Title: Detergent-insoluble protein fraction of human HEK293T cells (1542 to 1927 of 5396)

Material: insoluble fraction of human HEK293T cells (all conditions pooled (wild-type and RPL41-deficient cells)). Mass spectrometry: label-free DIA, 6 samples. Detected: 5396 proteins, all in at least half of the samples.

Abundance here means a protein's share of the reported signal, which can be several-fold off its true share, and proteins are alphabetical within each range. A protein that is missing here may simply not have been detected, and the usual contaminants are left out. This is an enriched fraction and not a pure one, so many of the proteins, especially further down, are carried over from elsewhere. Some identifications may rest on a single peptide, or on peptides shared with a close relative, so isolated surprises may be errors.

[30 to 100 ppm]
AAAS (Aladin)
AASS (Alpha-aminoadipic semialdehyde synthase, mitochondrial)
ACOT9 (Acyl-coenzyme A thioesterase 9, mitochondrial)
ACTN4 (Alpha-actinin-4)
AGPS (Alkyldihydroxyacetonephosphate synthase, peroxisomal)
AIMP1 (Aminoacyl tRNA synthase complex-interacting multifunctional protein 1)
AIMP2 (Aminoacyl tRNA synthase complex-interacting multifunctional protein 2)
AKAP8 (A-kinase anchor protein 8)
ALDH2 (Aldehyde dehydrogenase, mitochondrial)
ATAD1 (Outer mitochondrial transmembrane helix translocase)
BAG2 (BAG family molecular chaperone regulator 2)
BCL7A/BCL7C/BCL7B (B-cell CLL/lymphoma 7 protein family member A)
BRD7 (Bromodomain-containing protein 7)
CCDC127 (Coiled-coil domain-containing protein 127)
CDCA2 (Cell division cycle-associated protein 2)
CENPB (Major centromere autoantigen B)
CEP290 (Centrosomal protein of 290 kDa)
CEP350 (Centrosome-associated protein 350)
CHAF1A (Chromatin assembly factor 1 subunit A)
CHD7 (Chromodomain-helicase-DNA-binding protein 7)
CHID1 (Chitinase domain-containing protein 1)
CHORDC1 (Cysteine and histidine-rich domain-containing protein 1)
CIZ1 (Cip1-interacting zinc finger protein)
CKAP5 (Cytoskeleton-associated protein 5)
CLNS1A (Methylosome subunit pICln)
CMTR1 (Cap-specific mRNA (nucleoside-2'-O-)-methyltransferase 1)
CRTAP (Cartilage-associated protein)
CSK (Tyrosine-protein kinase CSK)
CSTF3 (Cleavage stimulation factor subunit 3)
CYB5R3 (NADH-cytochrome b5 reductase 3)
DBT (Lipoamide acyltransferase component of branched-chain alpha-keto acid dehydrogenase complex, mitochondrial)
DDX19A (ATP-dependent RNA helicase DDX19A)
DHX16 (Pre-mRNA-splicing factor ATP-dependent RNA helicase DHX16)
DIS3 (Exosome complex exonuclease RRP44)
DNAJA1 (DnaJ homolog subfamily A member 1)
DNAJB1 (DnaJ homolog subfamily B member 1)
DNM2 (Dynamin-2)
EFCAB5 (EF-hand calcium-binding domain-containing protein 5)
EHMT1 (Histone-lysine N-methyltransferase EHMT1)
EHMT2 (Histone-lysine N-methyltransferase EHMT2)
FAM133B (Protein FAM133B)
FAM98B (Protein FAM98B)
FYTTD1 (UAP56-interacting factor)
GNL1 (Guanine nucleotide-binding protein-like 1)
GSDMA (Gasdermin-A)
GSN (Gelsolin)
HAX1 (HCLS1-associated protein X-1)
IPO4 (Importin-4)
KIAA0753 (Protein moonraker)
LARS2 (Leucine--tRNA ligase, mitochondrial)
MCM10 (Protein MCM10 homolog)
MGME1 (Mitochondrial genome maintenance exonuclease 1)
MRPL54 (Large ribosomal subunit protein mL54)
NEMP1 (Nuclear envelope integral membrane protein 1)
NF2 (Merlin)
NIBAN2 (Protein Niban 2)
NMD3 (60S ribosomal export protein NMD3)
NOL9 (Polynucleotide 5'-hydroxyl-kinase NOL9)
NSUN4 (5-cytosine rRNA methyltransferase NSUN4)
NTPCR (Cancer-related nucleoside-triphosphatase)
OGT (UDP-N-acetylglucosamine--peptide N-acetylglucosaminyltransferase 110 kDa subunit)
ORC2 (Origin recognition complex subunit 2)
OTUB1 (Ubiquitin thioesterase OTUB1)
PAF1 (RNA polymerase II-associated factor 1 homolog)
PALS2 (Protein PALS2)
PCMT1 (Protein-L-isoaspartate(D-aspartate) O-methyltransferase)
PDCD5 (Programmed cell death protein 5)
PGRMC1 (Membrane-associated progesterone receptor component 1)
PKP2 (Plakophilin-2)
POF1B (Protein POF1B)
PRMT5 (Protein arginine N-methyltransferase 5)
PRPS1 (Ribose-phosphate pyrophosphokinase 1)
PSMA1 (Proteasome subunit alpha type-1)
PSMA7 (Proteasome subunit alpha type-7)
PSMB4 (Proteasome subunit beta type-4)
RDH11 (Retinol dehydrogenase 11)
RGPD5 (RANBP2-like and GRIP domain-containing protein 5/6)
SELENOH (Selenoprotein H)
SERPINH1 (Serpin H1)
SLIRP (SRA stem-loop-interacting RNA-binding protein, mitochondrial)
SMC6 (Structural maintenance of chromosomes protein 6)
SMG6 (Telomerase-binding protein EST1A)
SRRM1 (Serine/arginine repetitive matrix protein 1)
SRSF8 (Serine/arginine-rich splicing factor 8)
STIP1 (Stress-induced-phosphoprotein 1)
SUCLA2 (Succinate--CoA ligase [ADP-forming] subunit beta, mitochondrial)
SUCLG2 (Succinate--CoA ligase [GDP-forming] subunit beta, mitochondrial)
SVIL (Supervillin)
TMEM201 (Transmembrane protein 201)
TOE1 (Target of EGR1 protein 1)
TOMM40 (Mitochondrial import receptor subunit TOM40 homolog)
TXLNA (Alpha-taxilin)
UBQLN4 (Ubiquilin-4)
UQCRC2 (Cytochrome b-c1 complex subunit 2, mitochondrial)
USP42 (Ubiquitin carboxyl-terminal hydrolase 42)
VPS35 (Vacuolar protein sorting-associated protein 35)
WDR76 (WD repeat-containing protein 76)
YTHDC2 (3'-5' RNA helicase YTHDC2)
ZFX (Zinc finger X-chromosomal protein)
ZNF24 (Zinc finger protein 24)

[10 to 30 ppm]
AARS2 (Alanine--tRNA ligase, mitochondrial)
ABCC1 (Multidrug resistance-associated protein 1)
ACAD9 (Complex I assembly factor ACAD9, mitochondrial)
ACOT1 (Acyl-coenzyme A thioesterase 1)
ACOT7 (Cytosolic acyl coenzyme A thioester hydrolase)
ADH5 (Alcohol dehydrogenase class-3)
ADNP (Activity-dependent neuroprotector homeobox protein)
AKR1B1 (Aldo-keto reductase family 1 member B1)
ALG5 (Dolichyl-phosphate beta-glucosyltransferase)
ANXA11 (Annexin A11)
AP1B1 (AP-1 complex subunit beta-1)
AP1M1 (AP-1 complex subunit mu-1)
AP3B1 (AP-3 complex subunit beta-1)
AP3M2 (AP-3 complex subunit mu-2)
APC (Adenomatous polyposis coli protein)
APLP2 (Amyloid beta precursor like protein 2)
ARAF (Serine/threonine-protein kinase A-Raf)
ARFGAP3 (ADP-ribosylation factor GTPase-activating protein 3)
ARG1 (Arginase-1)
ARHGAP11A (Rho GTPase-activating protein 11A)
ARL6IP4 (ADP-ribosylation factor-like protein 6-interacting protein 4)
ASPH (Aspartyl/asparaginyl beta-hydroxylase)
ATP5MF (ATP synthase F(0) complex subunit f, mitochondrial)
BPTF (Nucleosome-remodeling factor subunit BPTF)
BTF3L4 (Transcription factor BTF3 homolog 4)
BUD13 (BUD13 homolog)
BZW2 (eIF5-mimic protein 1)
C18orf21 (UPF0711 protein C18orf21)
C19orf47 (Uncharacterized protein C19orf47)
C3 (Complement C3)
CASC3 (Protein CASC3)
CAT (Catalase)
CBS (Cystathionine beta-synthase)
CC2D1A (Coiled-coil and C2 domain-containing protein 1A)
CCAR2 (Cell cycle and apoptosis regulator protein 2)
CCDC47 (PAT complex subunit CCDC47)
CCDC71 (Coiled-coil domain-containing protein 71)
CCDC71L (Coiled-coil domain-containing protein 71L)
CCNY (Cyclin-Y)
CD2BP2 (CD2 antigen cytoplasmic tail-binding protein 2)
CD59 (CD59 glycoprotein)
CDC123 (Translation initiation factor eIF2 assembly protein)
CDH2 (Cadherin-2)
CDX2 (Homeobox protein CDX-2)
CEP250 (Centrosome-associated protein CEP250)
CEP43 (Centrosomal protein 43)
CEP55 (Centrosomal protein of 55 kDa)
CEPT1 (Choline/ethanolaminephosphotransferase 1)
CFL2 (Cofilin-2)
CGGBP1 (CGG triplet repeat-binding protein 1)
CHD1 (Chromodomain-helicase-DNA-binding protein 1)
CHD2 (Chromodomain-helicase-DNA-binding protein 2)
CHEK1 (Serine/threonine-protein kinase Chk1)
CIT (Citron Rho-interacting kinase)
CKAP2L (Cytoskeleton-associated protein 2-like)
CLTB (Clathrin light chain B)
CMAS (N-acylneuraminate cytidylyltransferase)
CNOT1 (CCR4-NOT transcription complex subunit 1)
COLGALT1 (Procollagen galactosyltransferase 1)
COPG1 (Coatomer subunit gamma-1)
COPS2 (COP9 signalosome complex subunit 2)
COPS5 (COP9 signalosome complex subunit 5)
COQ8A (Atypical kinase COQ8A, mitochondrial)
CPNE8 (Copine-8)
CPSF3 (Cleavage and polyadenylation specificity factor subunit 3)
CSPP1 (Centrosome and spindle pole-associated protein 1)
CTNNBL1 (Beta-catenin-like protein 1)
CTNND1 (Catenin delta-1)
CTR9 (RNA polymerase-associated protein CTR9 homolog)
CTU1 (Cytoplasmic tRNA 2-thiolation protein 1)
CUSTOS (Protein CUSTOS)
CYB5A (Cytochrome b5)
DHCR7 (7-dehydrocholesterol reductase)
DHFR (Dihydrofolate reductase)
DHRS7 (Dehydrogenase/reductase SDR family member 7)
DHX36 (ATP-dependent DNA/RNA helicase DHX36)
DMAP1 (DNA methyltransferase 1-associated protein 1)
DNAJB6 (DnaJ homolog subfamily B member 6)
DPYSL5 (Dihydropyrimidinase-related protein 5)
EFHD2 (EF-hand domain-containing protein D2)
EFR3A (Protein EFR3 homolog A)
EHD1 (EH domain-containing protein 1)
EIF2B3 (Translation initiation factor eIF2B subunit gamma)
ELOA (Elongin-A)
ELP1 (Elongator complex protein 1)
EMC1 (ER membrane protein complex subunit 1)
EPB41L2 (Band 4.1-like protein 2)
ERP29 (Endoplasmic reticulum resident protein 29)
ESS2 (Splicing factor ESS-2 homolog)
EWSR1 (RNA-binding protein EWS)
EXOC5 (Exocyst complex component 5)
EXOC7 (Exocyst complex component 7)
EXOSC8 (Exosome complex component RRP43)
EZR (Ezrin)
FASTKD5 (FAST kinase domain-containing protein 5, mitochondrial)
FKBP3 (Peptidyl-prolyl cis-trans isomerase FKBP3)
FKRP (Ribitol 5-phosphate transferase FKRP)
FLYWCH1 (FLYWCH-type zinc finger-containing protein 1)
FSAF1 (40S small subunit processome assembly factor 1)
FUBP1 (Far upstream element-binding protein 1)
FXR2 (RNA-binding protein FXR2)
GAPVD1 (GTPase-activating protein and VPS9 domain-containing protein 1)
GATD3 (Glutamine amidotransferase-like class 1 domain-containing protein 3, mitochondrial)
GDI2 (Rab GDP dissociation inhibitor beta)
GGCT (Gamma-glutamylcyclotransferase)
GLE1 (mRNA export factor GLE1)
GMPS (GMP synthase [glutamine-hydrolyzing])
GNB1 (Guanine nucleotide-binding protein G(I)/G(S)/G(T) subunit beta-1)
GPAA1 (GPI-anchor transamidase component GPAA1)
GRPEL1 (GrpE protein homolog 1, mitochondrial)
GSPT1 (Eukaryotic peptide chain release factor GTP-binding subunit ERF3A)
GSTM3 (Glutathione S-transferase Mu 3)
GTF3C5 (General transcription factor 3C polypeptide 5)
GTPBP1 (GTP-binding protein 1)
GTPBP6 (Putative GTP-binding protein 6)
GTSE1 (G2 and S phase-expressed protein 1)
HASPIN (Serine/threonine-protein kinase haspin)
HELZ (Probable helicase with zinc finger domain)
HIBCH (3-hydroxyisobutyryl-CoA hydrolase, mitochondrial)
HINT2 (Adenosine 5'-monophosphoramidase HINT2)
HIRA (Protein HIRA)
HK1 (Hexokinase-1)
HMGB3 (High mobility group protein B3)
HOXD13 (Homeobox protein Hox-D13)
HPRT1 (Hypoxanthine-guanine phosphoribosyltransferase)
HSD17B8 ((3R)-3-hydroxyacyl-CoA dehydrogenase)
IDE (Insulin-degrading enzyme)
IDH1 (Isocitrate dehydrogenase [NADP] cytoplasmic)
IFRD1 (Interferon-related developmental regulator 1)
ILKAP (Integrin-linked kinase-associated serine/threonine phosphatase 2C)
ING5 (Inhibitor of growth protein 5)
INTS5 (Integrator complex subunit 5)
IST1 (IST1 homolog)
KEAP1 (Kelch-like ECH-associated protein 1)
KIF18B (Kinesin-like protein KIF18B)
KIF20A (Kinesin-like protein KIF20A)
KIF2A (Kinesin-like protein KIF2A)
KIF4A (Chromosome-associated kinesin KIF4A)
KTN1 (Kinectin)
LEMD2 (LEM domain-containing protein 2)
LRCH2 (Leucine-rich repeat and calponin homology domain-containing protein 2)
LSM14B (Protein LSM14 homolog B)
LSM4 (U6 snRNA-associated Sm-like protein LSm4)
LSM6 (U6 snRNA-associated Sm-like protein LSm6)
LYN (Tyrosine-protein kinase Lyn)
LZTS2 (Leucine zipper putative tumor suppressor 2)
MAP7D1 (MAP7 domain-containing protein 1)
MAPRE1 (Microtubule-associated protein RP/EB family member 1)
MDH1 (Malate dehydrogenase, cytoplasmic)
MEAF6 (Chromatin modification-related protein MEAF6)
MECR (Enoyl-[acyl-carrier-protein] reductase, mitochondrial)
MGST3 (Glutathione S-transferase 3, mitochondrial)
MKRN2 (E3 ubiquitin-protein ligase makorin-2)
MLEC (Malectin)
MLF2 (Myeloid leukemia factor 2)
MRPL37 (Large ribosomal subunit protein mL37)
MRPL42 (Large ribosomal subunit protein mL42)
MRPS30 (Large ribosomal subunit protein mL65)
MRPS5 (Small ribosomal subunit protein uS5m)
MTCH2 (Mitochondrial carrier homolog 2)
MTIF2 (Translation initiation factor IF-2, mitochondrial)
MYBPC2 (Myosin-binding protein C, fast-type)
MYDGF (Myeloid-derived growth factor)
MYH4 (Myosin-4)
MYO1D (Unconventional myosin-Id)
NARS2 (Asparaginyl-tRNA synthetase)
NBN (Nibrin)
NCAPD3 (Condensin-2 complex subunit D3)
NDC1 (Nucleoporin NDC1)
NDUFA12 (NADH dehydrogenase [ubiquinone] 1 alpha subcomplex subunit 12)
NDUFA8 (NADH dehydrogenase [ubiquinone] 1 alpha subcomplex subunit 8)
NDUFS8 (NADH dehydrogenase [ubiquinone] iron-sulfur protein 8, mitochondrial)
NDUFV2 (NADH dehydrogenase [ubiquinone] flavoprotein 2, mitochondrial)
NOA1 (Nitric oxide-associated protein 1)
NSD1 (Histone-lysine N-methyltransferase, H3 lysine-36 specific)
NSF (Vesicle-fusing ATPase)
NSMCE4A (Non-structural maintenance of chromosomes element 4 homolog A)
NUMB (Protein numb homolog)
OBI1 (ORC ubiquitin ligase 1)
OFD1 (Centriole and centriolar satellite protein OFD1)
OGDH (2-oxoglutarate dehydrogenase complex component E1)
P4HA2 (Prolyl 4-hydroxylase subunit alpha-2)
PAFAH1B1 (Platelet-activating factor acetylhydrolase IB subunit beta)
PC (Pyruvate carboxylase, mitochondrial)
PCK2 (Phosphoenolpyruvate carboxykinase [GTP], mitochondrial)
PCNT (Pericentrin)
PDK1 ([Pyruvate dehydrogenase (acetyl-transferring)] kinase isozyme 1, mitochondrial)
PDK3 ([Pyruvate dehydrogenase (acetyl-transferring)] kinase isozyme 3, mitochondrial)
PIP5K1A (Phosphatidylinositol 4-phosphate 5-kinase type-1 alpha)
PITPNB (Phosphatidylinositol transfer protein beta isoform)
PKN3 (Serine/threonine-protein kinase N3)
PKP1 (Plakophilin-1)
PLIN2 (Perilipin-2)
PLOD1 (Procollagen-lysine,2-oxoglutarate 5-dioxygenase 1)
PLRG1 (Pleiotropic regulator 1)
PMPCB (Mitochondrial-processing peptidase subunit beta)
PNISR (Arginine/serine-rich protein PNISR)
POGLUT2 (Protein O-glucosyltransferase 2)
POLR1D (DNA-directed RNA polymerases I and III subunit RPAC2)
PPIL3 (Peptidyl-prolyl cis-trans isomerase-like 3)
PRDX4 (Peroxiredoxin-4)
PRPS2 (Ribose-phosphate pyrophosphokinase 2)
PSMA5 (Proteasome subunit alpha type-5)
PSMB6 (Proteasome subunit beta type-6)
PSMC4 (26S proteasome regulatory subunit 6B)
PSMD10 (26S proteasome non-ATPase regulatory subunit 10)
PSMD12 (26S proteasome non-ATPase regulatory subunit 12)
PSMD13 (26S proteasome non-ATPase regulatory subunit 13)
PSMD2 (26S proteasome non-ATPase regulatory subunit 2)
PSMD7 (26S proteasome non-ATPase regulatory subunit 7)
PSMF1 (Proteasome inhibitor PI31 subunit)
PTCD3 (Small ribosomal subunit protein mS39)
RAB11FIP2 (Rab11 family-interacting protein 2)
RAB39B (Ras-related protein Rab-39B)
RAC1 (Ras-related C3 botulinum toxin substrate 1)
RAI1 (Retinoic acid-induced protein 1)
RAP2B (Ras-related protein Rap-2b)
RAP2C (Ras-related protein Rap-2c)
RBBP5 (Retinoblastoma-binding protein 5)
RBM7 (RNA-binding protein 7)
RHEB (GTP-binding protein Rheb)
ROCK1 (Rho-associated protein kinase 1)
RPLP1 (Large ribosomal subunit protein P1)
RREB1 (Ras-responsive element-binding protein 1)
SAP30BP (SAP30-binding protein)
SBDS (Ribosome maturation protein SBDS)
SCCPDH (Saccharopine dehydrogenase-like oxidoreductase)
SCML2 (Sex comb on midleg-like protein 2)
SCRIB (Protein scribble homolog)
SEC31A (Protein transport protein Sec31A)
SECISBP2 (Selenocysteine insertion sequence-binding protein 2)
SENP1 (Sentrin-specific protease 1)
SIPA1L1 (Signal-induced proliferation-associated 1-like protein 1)
SIPA1L2 (Signal-induced proliferation-associated 1-like protein 2)
SLC25A20 (Mitochondrial carnitine/acylcarnitine carrier protein)
SLC25A24 (Mitochondrial adenyl nucleotide antiporter SLC25A24)
SLU7 (Pre-mRNA-splicing factor SLU7)
SMAD5 (Mothers against decapentaplegic homolog 5)
SNRPGP15/SNRPG (Putative small nuclear ribonucleoprotein G-like protein 15)
SNTB2 (Beta-2-syntrophin)
SNX12 (Sorting nexin-12)
SPCS3 (Signal peptidase complex subunit 3)
SPTBN2 (Spectrin beta chain, non-erythrocytic 2)
SRPK2 (SRSF protein kinase 2)
SRSF12 (Serine/arginine-rich splicing factor 12)
SRSF5 (Serine/arginine-rich splicing factor 5)
STK26 (Serine/threonine-protein kinase 26)
SUPV3L1 (ATP-dependent RNA helicase SUPV3L1, mitochondrial)
SURF4 (Surfeit locus protein 4)
SUV39H1 (Histone-lysine N-methyltransferase SUV39H1)
TAF3 (Transcription initiation factor TFIID subunit 3)
TBC1D31 (TBC1 domain family member 31)
TBCB (Tubulin-folding cofactor B)
TENT4B (Terminal nucleotidyltransferase 4B)
TFG (Protein TFG)
TIMM21 (Mitochondrial import inner membrane translocase subunit Tim21)
TIMM23 (Mitochondrial import inner membrane translocase subunit Tim23)
TK1 (Thymidine kinase, cytosolic)
TMTC3 (Protein O-mannosyl-transferase TMTC3)
TPX2 (Targeting protein for Xklp2)
TRMT2A (tRNA (uracil-5-)-methyltransferase homolog A)
TRMU (Mitochondrial tRNA-specific 2-thiouridylase 1)
TSPYL1 (Testis-specific Y-encoded-like protein 1)
TUBB2A (Tubulin beta-2A chain)
TUBB6 (Tubulin beta-6 chain)
TWNK (Twinkle mtDNA helicase)
U2AF1 (Splicing factor U2AF 35 kDa subunit)
UBA2 (SUMO-activating enzyme subunit 2)
UBA5 (Ubiquitin-like modifier-activating enzyme 5)
UBE2N (Ubiquitin-conjugating enzyme E2 N)
UBE3C (Ubiquitin-protein ligase E3C)
UIMC1 (BRCA1-A complex subunit RAP80)
UMPS (Uridine 5'-monophosphate synthase)
UQCC5 (Ubiquinol-cytochrome c reductase complex assembly factor 5)
USO1 (General vesicular transport factor p115)
USP7 (Ubiquitin carboxyl-terminal hydrolase 7)
VBP1 (Prefoldin subunit 3)
WARS2 (Tryptophan--tRNA ligase, mitochondrial)
XPO5 (Exportin-5)
YARS2 (Tyrosine--tRNA ligase, mitochondrial)
YTHDF2 (YTH domain-containing family protein 2)
YTHDF3 (YTH domain-containing family protein 3)
ZCCHC9 (Zinc finger CCHC domain-containing protein 9)
ZFHX4 (Zinc finger homeobox protein 4)
ZNF148 (Zinc finger protein 148)
ZNF593 (Zinc finger protein 593)